# Proteins released into serum-free medium by immortalized wild-type mouse embryonic fibroblasts (1 to 292 of 3510)

Immortalized wild-type mouse embryonic fibroblasts were washed free of serum and kept for four hours in serum-free, phenol red-free medium, which was then cleared of cells, filtered and concentrated to capture secreted proteins. These cells serve as the reference in a study of TUG (Aspscr1), a protein at the endoplasmic reticulum-Golgi intermediate compartment that was examined for its role in exporting bulky cargo such as procollagen.

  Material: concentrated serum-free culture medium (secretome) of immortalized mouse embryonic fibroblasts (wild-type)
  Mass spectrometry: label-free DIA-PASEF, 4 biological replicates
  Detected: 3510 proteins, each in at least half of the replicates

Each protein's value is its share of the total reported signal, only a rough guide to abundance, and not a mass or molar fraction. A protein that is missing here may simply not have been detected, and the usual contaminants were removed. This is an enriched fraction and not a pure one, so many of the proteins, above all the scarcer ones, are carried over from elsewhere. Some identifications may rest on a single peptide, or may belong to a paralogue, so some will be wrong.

| gene | share (%) |
| --- | --- |
| Col1a1 | 4.9 |
| Col1a2 | 2.1 |
| Pcolce | 1.9 |
| Sparc | 1.6 |
| Ecm1 | 1.1 |
| Cst3 | 0.99 |
| Hspg2 | 0.92 |
| Cfl1 | 0.91 |
| B2m | 0.91 |
| Pkm | 0.9 |
| Col5a2 | 0.85 |
| Nid1 | 0.84 |
| Actb | 0.77 |
| Pfn1 | 0.75 |
| Aebp1 | 0.74 |
| Bgn | 0.73 |
| Ldha | 0.7 |
| Eno1 | 0.68 |
| Ppia | 0.67 |
| Col4a1 | 0.67 |
| Acta2 | 0.67 |
| Lgals1 | 0.66 |
| Ptma | 0.64 |
| Fbln2 | 0.63 |
| Calu | 0.6 |
| Col3a1 | 0.6 |
| Vim | 0.58 |
| Rps27a | 0.48 |
| S100a6 | 0.48 |
| Fstl1 | 0.48 |
| Mif | 0.46 |
| Eef2 | 0.46 |
| Serpinh1 | 0.44 |
| Cpe | 0.43 |
| Hspa8 | 0.43 |
| Timp1 | 0.42 |
| Aldoa | 0.41 |
| Ppic | 0.4 |
| Hspa5 | 0.39 |
| Ppib | 0.39 |
| Tpm3 | 0.39 |
| Hnrnpa2b1 | 0.39 |
| Igfbp7 | 0.38 |
| Fn1 | 0.38 |
| Calr | 0.37 |
| Prdx1 | 0.36 |
| Nucb1 | 0.35 |
| Rdx | 0.35 |
| Pgk1 | 0.34 |
| Timp2 | 0.32 |
| Actbl2 | 0.32 |
| Ctsb | 0.32 |
| Fkbp10 | 0.31 |
| Nme2 | 0.3 |
| Wdr1 | 0.3 |
| Rps28 | 0.3 |
| Qsox1 | 0.3 |
| Clstn1 | 0.29 |
| Hspa1b | 0.29 |
| Tpm1 | 0.29 |
| Arhgdia | 0.28 |
| RACK1 | 0.28 |
| Tpi1 | 0.28 |
| Col11a1 | 0.28 |
| Calm1/Calm2/Calm3 | 0.27 |
| Fbln5 | 0.27 |
| Ccn1 | 0.26 |
| Actn1 | 0.26 |
| Trap1 | 0.25 |
| Pebp1 | 0.25 |
| Eef1a1 | 0.25 |
| Col4a2 | 0.24 |
| Ywhaz | 0.23 |
| Tuba1b | 0.23 |
| Rps8 | 0.23 |
| Mfge8 | 0.23 |
| Txn | 0.23 |
| HNRNPA1 | 0.23 |
| RPAP1 | 0.22 |
| Focad | 0.22 |
| Pdia3 | 0.22 |
| Rps25 | 0.21 |
| Rpl18 | 0.21 |
| Nid2 | 0.21 |
| Sema3a | 0.21 |
| Rpsa | 0.2 |
| Vcp | 0.2 |
| RPS9 | 0.2 |
| Flna | 0.2 |
| Tpm4 | 0.2 |
| Tbc1d10c | 0.2 |
| Pgam1 | 0.2 |
| Hsp90ab1 | 0.19 |
| Rps6 | 0.19 |
| Col5a1 | 0.19 |
| Hspe1 | 0.18 |
| Ogn | 0.18 |
| Ywhab | 0.17 |
| Rps3 | 0.17 |
| Ywhag | 0.17 |
| Rps18 | 0.17 |
| Flnc | 0.17 |
| Ptx3 | 0.17 |
| Hykk | 0.17 |
| Spp1 | 0.17 |
| Rpl14 | 0.16 |
| P4hb | 0.16 |
| S100a11 | 0.16 |
| Msn | 0.16 |
| Efemp2 | 0.16 |
| Mmp2 | 0.16 |
| Rps16 | 0.16 |
| Ctsl | 0.15 |
| Eif4a1 | 0.15 |
| Rpl27a | 0.15 |
| Ran | 0.15 |
| Hsp90b1 | 0.15 |
| Lgals3bp | 0.15 |
| Lamb1 | 0.15 |
| Rps21 | 0.14 |
| Tagln2 | 0.14 |
| Htra1 | 0.14 |
| HSPB8 | 0.14 |
| Xpo4 | 0.14 |
| Cd44 | 0.14 |
| Tnc | 0.14 |
| Anxa2 | 0.13 |
| Fscn1 | 0.13 |
| Rpl4 | 0.13 |
| Ybx1 | 0.13 |
| Ganab | 0.13 |
| Rpl6 | 0.13 |
| C1ra | 0.13 |
| Prdx2 | 0.13 |
| Bmp1 | 0.12 |
| Npc2 | 0.12 |
| Psma4 | 0.12 |
| Serpine1 | 0.12 |
| Masp1 | 0.12 |
| Col12a1 | 0.12 |
| Psat1 | 0.12 |
| Psap | 0.12 |
| Mdh1 | 0.12 |
| RPL15 | 0.12 |
| C1qc | 0.11 |
| Itm2b | 0.11 |
| Cdh2 | 0.11 |
| Sod1 | 0.11 |
| Set | 0.11 |
| Cpq | 0.11 |
| Got2 | 0.11 |
| Rpl30 | 0.11 |
| Tpm2 | 0.11 |
| Npm1 | 0.11 |
| Gsto1 | 0.11 |
| Rplp0 | 0.11 |
| Ccn3 | 0.11 |
| Rps15a | 0.11 |
| Psma7 | 0.11 |
| Rpl13 | 0.11 |
| Fkbp9 | 0.1 |
| Rpl7 | 0.1 |
| Ywhae | 0.1 |
| Rpl7a | 0.1 |
| Rps5 | 0.1 |
| Msln | 0.1 |
| Fbln1 | 0.1 |
| Arpc4 | 0.098 |
| Ncl | 0.098 |
| Dag1 | 0.098 |
| Psma6 | 0.097 |
| Rpl13a | 0.097 |
| Basp1 | 0.096 |
| Gsn | 0.096 |
| Eef1b | 0.095 |
| Lama5 | 0.095 |
| MYL6 | 0.095 |
| Abracl | 0.093 |
| Hnrnpab | 0.092 |
| C3 | 0.092 |
| Ctsz | 0.091 |
| Gpc1 | 0.091 |
| Fau | 0.091 |
| Tpt1 | 0.09 |
| Lamc1 | 0.09 |
| Anxa1 | 0.086 |
| S100a4 | 0.084 |
| Rps4x | 0.084 |
| Pgd | 0.083 |
| Psma1 | 0.083 |
| Nme1 | 0.082 |
| RPS7 | 0.081 |
| Mydgf | 0.081 |
| Hs1bp3 | 0.081 |
| Lgals3 | 0.081 |
| Tinagl1 | 0.081 |
| Rpl26 | 0.08 |
| Pxdn | 0.08 |
| YWHAH | 0.08 |
| Mdh2 | 0.08 |
| Tkt | 0.08 |
| Serpinb6 | 0.079 |
| Col8a1 | 0.079 |
| RPL27 | 0.079 |
| Emilin1 | 0.079 |
| Sdc4 | 0.079 |
| Rcn1 | 0.077 |
| Eef1g | 0.077 |
| Atp6ap1 | 0.076 |
| Txnrd1 | 0.076 |
| Ccl2 | 0.076 |
| Rpl5 | 0.076 |
| SRSF1 | 0.075 |
| Lox | 0.075 |
| Pls3 | 0.075 |
| Cnpy2 | 0.075 |
| Pabpc1 | 0.075 |
| Vcl | 0.074 |
| Ube2n | 0.074 |
| Rps19 | 0.074 |
| Rpl34 | 0.073 |
| Aldh2 | 0.073 |
| Psmb1 | 0.073 |
| Gapdh | 0.073 |
| Lmna | 0.073 |
| Pdlim1 | 0.072 |
| Pros1 | 0.071 |
| Ncam1 | 0.071 |
| Cstb | 0.071 |
| Capg | 0.071 |
| Gdi2 | 0.07 |
| App | 0.07 |
| Psmb4 | 0.07 |
| PSMA5 | 0.069 |
| Ccn2 | 0.069 |
| Sap18 | 0.069 |
| Rpl12 | 0.067 |
| Rps11 | 0.067 |
| RPL17 | 0.067 |
| Cx3cl1 | 0.066 |
| Rps3a | 0.066 |
| Mcam | 0.066 |
| Rbm3 | 0.066 |
| Olfml2b | 0.065 |
| Igfbp6 | 0.065 |
| Psmb5 | 0.065 |
| Ctsd | 0.064 |
| Eno3 | 0.064 |
| Serpinf1 | 0.064 |
| Flnb | 0.064 |
| Psma3 | 0.063 |
| Sdf4 | 0.063 |
| C1qtnf1 | 0.063 |
| Mug1 | 0.063 |
| Lbp | 0.063 |
| Prdx6 | 0.063 |
| Dstn | 0.063 |
| P62803 | 0.063 |
| Fkbp1a | 0.062 |
| Rps14 | 0.062 |
| ACTG1 | 0.061 |
| Cs | 0.061 |
| Blmh | 0.061 |
| Rpl18a | 0.061 |
| RAC1 | 0.061 |
| RPL11 | 0.06 |
| Rpl23a | 0.06 |
| Psmb2 | 0.06 |
| Got1 | 0.059 |
| Actn4 | 0.059 |
| Prkcsh | 0.059 |
| Hspa4 | 0.059 |
| Polr1a | 0.059 |
| Ctsa | 0.059 |
| P4ha1 | 0.058 |
| Ddx39b | 0.058 |
| Col6a1 | 0.058 |
| RBBP4 | 0.058 |
| Rpl3 | 0.058 |
| Capza2 | 0.058 |
| Rps23 | 0.057 |
| Rpl8 | 0.057 |
| Anp32b | 0.056 |
| Hmgb3 | 0.055 |
| Plod1 | 0.055 |
| Ddb1 | 0.055 |
| Mpi | 0.055 |
| ARPC5 | 0.055 |
| Psmb6 | 0.055 |
| Sh3bgrl | 0.054 |
| Psmb7 | 0.054 |
| Fstl3 | 0.053 |

Extracellular matrix proteins dominate the list, with type I, III, IV and V collagens, the procollagen processing enhancer Pcolce, SPARC, nidogen-1, perlecan (Hspg2), biglycan and fibronectin. Abundant cytosolic proteins such as glycolytic enzymes, actin, cofilin and profilin are also detected, most likely from cell leakage or lysis, so not every protein here is actively secreted.